## UBE3A (Ubiquitin-protein ligase E3A) in Homo sapiens (entries 1 to 219 of 658)

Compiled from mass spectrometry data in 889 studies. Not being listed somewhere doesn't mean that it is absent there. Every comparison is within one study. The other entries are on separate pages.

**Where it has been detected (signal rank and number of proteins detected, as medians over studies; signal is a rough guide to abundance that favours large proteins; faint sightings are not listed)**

lymphoma cell lines — #360 of 9100 (1 study)
NALM-6 cells — #540 of 8100 (1 study)
lung microvascular endothelial cells — #440 of 4600 (1 study)
osteosarcoma cells — #690 of 7100 (1 study)
RC-K8 cells — #850 of 7800 (1 study)
OCI-Ly1 cells — #880 of 7900 (1 study)
KBM-7 cells — #900 of 7500 (1 study)
cultured breast cell line — #920 of 6900 (1 study)
MEL202 R625G-DEG cells — #1000 of 7900 (1 study)
iPSC-derived neuronal cells — #1000 of 7600 (1 study)
urothelial cells (Homo sapiens with BK polyomavirus) — #1100 of 7500 (1 study)
urothelial cells — #1100 of 7500 (1 study)
iPSC-derived neural cells — #1200 of 8300 (1 study)
giant cell tumor of bone cells — #1100 of 7000 (1 study)
NCI-H929 cells — #1200 of 8500 (1 study)
iPSC-derived retinal pigment epithelium — #1100 of 7600 (1 study)
testis — #1000 of 5700 (1 study)
CD8+ CAR-T cells — #1100 of 6400 (1 study)
GSC456 glioblastoma stem cells — #1100 of 7000 (1 study)
PSN1 cells — #1300 of 8900 (1 study)
stem cell-derived cerebral organoids — #1000 of 5600 (1 study)
renal proximal tubular epithelial cells — #1200 of 7500 (1 study)
TEX cells — #1100 of 6800 (1 study)
Ewing sarcoma xenograft tumors (Homo sapiens with Mus musculus) — #1000 of 5600 (1 study)
MOLT-4 cells — #1100 of 5600 (2 studies, 830 to 1300)
pleura — #1100 of 5500 (1 study)
osteoblasts — #1200 of 7100 (1 study)
renal proximal tubular epithelial cells (Homo sapiens with BK polyomavirus) — #1300 of 7500 (1 study)
JJN-3 cells — #1400 of 8400 (1 study)
LS180 cells — #1600 of 11000 (1 study)
midbrain organoids — #1000 of 4400 (2 studies, 860 to 1200)
patient-derived tumoroids — #1200 of 6600 (1 study)
medulloblastoma — #1300 of 7700 (2 studies, 1300 to 1400)
GP2d cells — #1200 of 6200 (1 study)
embryoid bodies — #1300 of 7200 (1 study)
medulloblastoma tumor — #1400 of 8300 (1 study)
SNU-423 cells — #1300 of 6600 (1 study)
soleus muscle — #1100 of 4700 (2 studies, 860 to 1400)
A673 cells — #1300 of 5900 (2 studies, 1100 to 1500)
Huh7 cells (Homo sapiens with MERS coronavirus) — #1400 of 6900 (1 study)
cortical organoids — #1200 of 4900 (4 studies, 1100 to 1400)
NCI-H1568 cells — #1400 of 7200 (1 study)
LM2 cells — #1500 of 7400 (1 study)
glioblastoma cells — #1500 of 7200 (3 studies, 1200 to 3000)
ovarian clear cell carcinoma cells — #1300 of 6100 (1 study)
induced neurons — #1300 of 5900 (5 studies, 850 to 1700)
LNCaP AI cells — #1400 of 6700 (1 study)
EBC-1 cells — #1500 of 7100 (1 study)
WM239A cells — #1500 of 7200 (1 study)
retinal pigment epithelium — #1500 of 7100 (1 study)
Ewing sarcoma cells — #1500 of 7300 (1 study)
NB1 cells — #1600 of 8300 (2 studies, 1000 to 2200)
MDA-MB-231-LM2 cells — #1300 of 5600 (1 study)
placenta barrier model — #1500 of 7000 (1 study)
D283 Med cells — #1800 of 9600 (1 study)
low-grade serous ovarian cancer cells — #1100 of 3400 (1 study)
nasal mucosa — #1200 of 4000 (1 study)
kidney tubular epithelial cells — #1800 of 9200 (1 study)
organotypic epidermis — #1500 of 6700 (1 study)
MRC-5 cells (Homo sapiens with Simian adenovirus Y25 with Severe acute respiratory syndrome coronavirus 2) — #1400 of 5900 (1 study)
Huh7 cells (Homo sapiens with SARS coronavirus) — #1500 of 6500 (1 study)
Merkel cell carcinoma xenograft tumor (Homo sapiens with Mus musculus) — #2000 of 11000 (1 study)
SW620 cells — #1600 of 6700 (4 studies, 1200 to 2800)
blood platelets — #1200 of 4100 (1 study)
interventricular septum — #1400 of 5400 (1 study)
fibroblasts (Homo sapiens with Murine respirovirus) — #1600 of 7300 (1 study)
peripheral blood mononuclear cells — #1500 of 6100 (4 studies, 1200 to 3900)
mesangial cells — #1600 of 6800 (1 study)
HAP1 cells — #1600 of 7000 (12 studies, middle half 1200 to 2000)
HCCLM3 cells — #1500 of 5800 (1 study)
LPS141 cells — #1600 of 6600 (1 study)
pheochromocytoma cells — #1200 of 3600 (1 study)
HFFF-TERT fibroblasts (Homo sapiens with Human betaherpesvirus 5) — #1700 of 7000 (2 studies, 1600 to 1800)
Jurkat cells — #1600 of 6300 (16 studies, middle half 1300 to 1700)
NBL-S cells — #1300 of 3900 (1 study)
foreskin fibroblasts — #1700 of 7200 (1 study)
A549 cells (Homo sapiens with Simian adenovirus Y25 with Severe acute respiratory syndrome coronavirus 2) — #1600 of 6400 (1 study)
SaOS-2 cells — #1700 of 7000 (1 study)
MRC-5 cells — #1600 of 5900 (1 study)
KM12SM cells — #1700 of 6700 (1 study)
mesenchymal stem cells — #1700 of 6900 (2 studies, 1500 to 1900)
JeKo-1 cells — #1500 of 5500 (1 study)
SW480 cells — #1700 of 6900 (7 studies, 900 to 3200)
bone marrow plasma cells — #1400 of 4900 (2 studies, 1400 to 1500)
MCF7 and T47D cells — #1800 of 7400 (1 study)
BT-549 cells — #1700 of 7000 (3 studies, 1700 to 2200)
induced pluripotent stem cells — #1800 of 7500 (16 studies, middle half 1600 to 2500)
THP-1 macrophages (Homo sapiens with Vaccinia virus) — #1800 of 7200 (1 study)
pluripotent stem cells — #1600 of 5600 (1 study)
HaCaT cells (Homo sapiens with Human alphaherpesvirus 1) — #1600 of 5800 (1 study)
OV81.2 cells — #1800 of 7200 (1 study)
MNT-1 cells — #1600 of 5800 (2 studies, 1200 to 2000)
RS4;11 cells — #1600 of 5800 (1 study)
white matter — #1800 of 6900 (1 study)
cancer cell lines — #1800 of 6900 (2 studies, 1500 to 2000)
SEM cells — #1900 of 8100 (1 study)
MFM223 and MDA-MB-231 cells — #1800 of 6900 (1 study)
cortical plate — #1100 of 2600 (1 study)
LNCaP cells — #1700 of 6100 (6 studies, 1100 to 3000)
KM12L4a cells — #1600 of 5600 (1 study)
U1 cells (Homo sapiens with Human immunodeficiency virus 1) — #1700 of 6400 (1 study)
MM6 cells — #1700 of 5900 (1 study)
KM12C cells — #1800 of 6800 (1 study)
iPSC-derived neurons — #1800 of 6800 (6 studies, 840 to 2700)
hippocampal graft (Homo sapiens with Mus musculus) — #1900 of 7600 (1 study)
iPSC-derived cortical neurons — #1600 of 5500 (2 studies, 910 to 2300)
BT-20 cells — #2000 of 8100 (1 study)
SET-2 cells — #1700 of 5900 (1 study)
MCF10A cells — #1900 of 7300 (4 studies, 1300 to 3200)
Panc 10.05 cells — #1600 of 5500 (1 study)
intestinal epithelial cell monolayers — #1600 of 5500 (1 study)
HPAC cells — #1700 of 6100 (1 study)
UT-7 cells — #1700 of 5900 (1 study)
breast tumor — #1500 of 4900 (3 studies, 1500 to 2600)
SK-MEL-28 cells — #2300 of 11000 (1 study)
OVCAR-8 cells — #1800 of 6300 (2 studies)
BT40 cells — #1500 of 4600 (1 study)
Hep3B2.1-7 cells — #1800 of 6600 (1 study)
embryonic stem cells — #1900 of 7200 (5 studies, 1100 to 2400)
mammary epithelial and breast cancer cell lines — #1500 of 4300 (1 study)
VCaP cells — #1800 of 6300 (2 studies, 1700 to 1900)
SCaBER cells — #1700 of 5400 (1 study)
BT-474 cells — #1700 of 5800 (4 studies, 1100 to 2300)
kidney tubulointerstitium — #1900 of 6800 (1 study)
A375 cells — #1800 of 6000 (13 studies, middle half 1500 to 2100)
Ramos cells — #1700 of 5500 (4 studies, 1500 to 2100)
Mono-Mac-6 cells — #1800 of 6000 (1 study)
SW1990 cells — #1900 of 7000 (1 study)
imBMEP-A cells — #1400 of 3500 (1 study)
bone marrow mesenchymal stem cells — #1700 of 5500 (2 studies, 1100 to 2400)
KMS-34 cells — #1600 of 4700 (1 study)
K029A cells — #1900 of 6600 (1 study)
A-498 cells — #2000 of 7400 (1 study)
B cells — #1600 of 4900 (2 studies, 1400 to 1800)
cerebral organoids — #1800 of 6100 (7 studies, 1200 to 3400)
telencephalic organoids — #1800 of 5900 (1 study)
U2OS cells — #1900 of 6700 (11 studies, middle half 1600 to 2300)
RKO cells — #1800 of 5600 (8 studies, middle half 1300 to 1900)
iPSC-derived astrocytes (Homo sapiens with JC polyomavirus) — #2000 of 7600 (1 study)
SNU-C5 cells (Homo sapiens with Escherichia coli) — #2200 of 9100 (1 study)
NLF cells — #1400 of 3600 (1 study)
neural stem cells — #2200 of 8400 (2 studies, 1800 to 2500)
fibroblasts (Homo sapiens with human cytomegalovirus) — #1900 of 6600 (1 study)
colorectal cancer organoids — #1900 of 6200 (3 studies, 990 to 3600)
A375R cells — #1800 of 5600 (1 study)
luminal progenitor cells — #1800 of 5800 (1 study)
SCC13 cells — #1600 of 4400 (1 study)
OPM-2 cells — #2200 of 8100 (1 study)
WaGa cells (Homo sapiens with Merkel cell polyomavirus) — #1600 of 4200 (1 study)
SUM159PT cells — #1800 of 5600 (5 studies, 1300 to 3400)
skeletal muscle fibers — #1200 of 2400 (4 studies, 860 to 1600)
NT2-D1 cells — #1700 of 4800 (1 study)
GAMG cells — #2000 of 7000 (2 studies, 2000 to 2100)
synovial membrane — #2000 of 7000 (1 study)
Caco-2 cells — #1800 of 5200 (5 studies, 1500 to 3000)
HD-MB03 cells — #1600 of 4300 (2 studies, 1100 to 2100)
K562 cells — #1900 of 6200 (20 studies, middle half 1100 to 2600)
HFFF2 cells (Homo sapiens with Human betaherpesvirus 5) — #2000 of 6800 (1 study)
CD34+ hematopoietic stem/progenitor cells — #2000 of 7000 (1 study)
pluripotent stem cell-derived neurons — #1600 of 4100 (1 study)
iPSC-derived cardiac cells — #2000 of 6800 (1 study)
lentoid bodies — #2300 of 8700 (1 study)
EOL-1 cells — #1900 of 5900 (1 study)
U937 cells — #1800 of 5400 (6 studies, 850 to 2300)
H441 cells — #2200 of 7700 (2 studies, 2100 to 2200)
HFFF-TERT fibroblasts (Homo sapiens with Vaccinia virus) — #2100 of 6900 (2 studies, 1500 to 2600)
SNU-C5 cells — #2200 of 8000 (1 study)
HL-60 cells — #1900 of 5800 (2 studies, 1200 to 2600)
RPMI-8226 cells — #2000 of 6200 (2 studies, 1900 to 2000)
T47D cells — #1800 of 5200 (6 studies, 950 to 2400)
SK-N-BE(2) cells — #2000 of 6600 (2 studies, 1900 to 2100)
tumor pericytes — #1900 of 5600 (1 study)
astrocytes (Homo sapiens with Severe acute respiratory syndrome coronavirus 2) — #1900 of 5600 (1 study)
HEL92.1.7 cells — #1900 of 5800 (1 study)
LS1034 cells — #2200 of 7900 (1 study)
neurons — #1900 of 5800 (1 study)
Hs 578T cells — #1900 of 5500 (1 study)
HT-1080 cells — #1800 of 5000 (5 studies, 1500 to 3200)
right atrial appendage — #1600 of 3900 (1 study)
cervical squamous cell carcinoma cells — #2000 of 6300 (1 study)
H9 embryonic stem cells — #1700 of 4600 (1 study)
HCT116 cells — #1900 of 5700 (28 studies, middle half 1600 to 2300)
Flp-In T-REx 293 cells — #2300 of 8300 (1 study)
BJ-5ta cells — #2000 of 6400 (1 study)
HFFF-TERT fibroblasts — #2100 of 6900 (2 studies, 1600 to 2600)
skin-derived mast cells — #1600 of 4100 (1 study)
SH-SY5Y cells — #2200 of 7300 (14 studies, middle half 1500 to 2300)
1BR3-hTERT cells — #2200 of 7400 (1 study)
aortic smooth muscle cells — #1900 of 5300 (1 study)
skin organoid epidermis — #2200 of 7100 (1 study)
MAST109 cells — #2400 of 8700 (1 study)
differentiated neural progenitor cells — #2000 of 5900 (1 study)
astrocytes (Homo sapiens with Human immunodeficiency virus 1 with Severe acute respiratory syndrome coronavirus 2) — #1900 of 5600 (1 study)
cultured cancer cells — #2300 of 8300 (1 study)
right atrium — #1900 of 5200 (2 studies, 1600 to 2100)
ARPE-19 cells — #2100 of 6600 (2 studies, 1900 to 2300)
iPSC-derived dopaminergic neurons — #2400 of 8800 (1 study)
neural progenitor cells — #2200 of 7300 (3 studies, 2000 to 2700)
KCNR cells — #2400 of 8700 (1 study)
OCI-AML5 cells — #2000 of 5900 (1 study)
hTERT RPE-1 cells — #2200 of 7100 (3 studies, 1400 to 3200)
Mast97 cells — #2400 of 8700 (1 study)
prostate tumor orthograft (Homo sapiens with Mus musculus) — #1400 of 3000 (1 study)
AsPC-1 cells — #1900 of 5300 (2 studies, 1600 to 2200)
trophoblast stem cells — #1900 of 5200 (2 studies, 1700 to 2100)
PL-21 cells — #2000 of 5700 (1 study)
TT cells — #2400 of 8100 (1 study)
HFFF-TERT fibroblasts (Homo sapiens with human cytomegalovirus) — #2000 of 5800 (1 study)
Burkitt lymphoma tumor — #1800 of 4900 (1 study)
T24 cells — #2300 of 7700 (2 studies, 2100 to 2600)
MDA-MB-231 cells — #2000 of 5700 (21 studies, middle half 1700 to 2200)
HaCaT cells — #2400 of 8400 (3 studies, 1600 to 3100)
OECM-1 cells — #2200 of 6700 (1 study)
cardiac organoids — #1900 of 5200 (2 studies, 1900 to 2000)
MDA-MB-468 cells — #2100 of 6200 (4 studies, 1400 to 2300)
blood — #1600 of 3400 (1 study)
Huh1 cells — #2100 of 5900 (2 studies, 1500 to 2600)
double-positive cells — #2000 of 5800 (1 study)
PeTa cells — #1600 of 3700 (1 study)